## CYP84A1, Cytochrome P450 84A1, Arabidopsis thaliana

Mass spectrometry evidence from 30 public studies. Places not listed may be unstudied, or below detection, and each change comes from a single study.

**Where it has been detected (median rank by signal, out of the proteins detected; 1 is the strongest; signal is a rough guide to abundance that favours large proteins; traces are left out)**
  seed [#900 of 7800 (1 study)]
  dry seed [#1200 of 2800 (1 study)]
  shoot [#1500 of 4400 (5 studies, 1500 to 3000)]
  leaf [#1500 of 2900 (4 studies, 1300 to 1700)]
  seedling [#1900 of 4300 (9 studies, middle half 1600 to 2300)]
  rosette [#2100 of 4600 (2 studies, 1600 to 2500)]
  leaf epidermis (Arabidopsis thaliana with Fusarium graminearum) [#1900 of 3600 (1 study)]
  leaf epidermis [#2000 of 3700 (1 study)]
  root [#2500 of 5700 (4 studies, 2000 to 3700)]
  whole plant [#2300 of 4600 (5 studies, 1300 to 3400)]

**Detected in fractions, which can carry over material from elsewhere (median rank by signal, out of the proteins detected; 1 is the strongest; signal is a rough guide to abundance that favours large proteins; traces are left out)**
  seed, monosomes [#830 of 6300 (1 study)]
  seed, polysomes [#780 of 5300 (1 study)]

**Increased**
  roots of 11-day-old Arabidopsis thaliana seedlings; 10 mM KNO3 vs 1 mM KNO3, in Col-0 wild type: 2.4x (n=4)
  roots of 11-day-old Arabidopsis thaliana seedlings; 10 mM KNO3 vs 1 mM KNO3, in nlp7 mutant: 4.1x (n=4)
  roots of 11-day-old Arabidopsis thaliana seedlings; 10 mM KNO3 vs 1 mM KNO3, in anac mutant: 2.6x (n=3)
  seeds of Arabidopsis thaliana accession Cvi-0 vs seeds of Arabidopsis thaliana accession Col-0; Cvi-0 vs Col-0, imbibed seeds, monosomal fraction: 13x (n=3)
  seeds of Arabidopsis thaliana accession Cvi-0 vs seeds of Arabidopsis thaliana accession Col-0; Cvi-0 vs Col-0, imbibed seeds, polysomal fraction: 4.6x (n=3)
  whole seedlings of Arabidopsis thaliana Col-0 grown 3 days in the dark; 72 h white light vs 0 h (etiolated): 4.8x (n=3)
  whole seedlings of Arabidopsis thaliana Col-0 grown 3 days in the dark; 96 h white light vs 0 h (etiolated): 3.9x (n=3)
  whole Arabidopsis thaliana plants; var1-1 mutant vs wild type, under cold stress at 12 °C: 2.4x (n=3)

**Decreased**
  roots of 14-day-old Arabidopsis thaliana seedlings grown on MS Gelzan plates; proUBQ10::sfGFP-MfnG (OMY-producing) vs wild type: 2.2x (n=3)
  seeds of Arabidopsis thaliana accession Col-0; imbibed (48 h) vs after-ripened seeds, monosomal fraction: 5.6x (n=3)
  15-day-old Arabidopsis thaliana Col-0 seedlings grown on MS agar with 1% sucrose; cycloheximide (24 h) vs no cycloheximide (24 h), wild type: 1.7x (n=5)
  Arabidopsis thaliana Col-0 plants; carbon starvation vs control with carbon: 1.9x (n=4)
  Arabidopsis thaliana plants; carbon starvation vs control with carbon, in atg8 nine-gene mutant: 2.4x (n=4)

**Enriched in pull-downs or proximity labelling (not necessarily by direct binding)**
  streptavidin pull-downs from 7-day-old Arabidopsis thaliana seedlings expressing TurboID-Venus-ROP6 vs streptavidin pull-downs from 7-day-old Arabidopsis thaliana seedlings expressing TurboID-YFP; TurboID-ROP6 pull-down vs TurboID-YFP alone, both mock-treated: quantified only in ROP6 mock (n=3)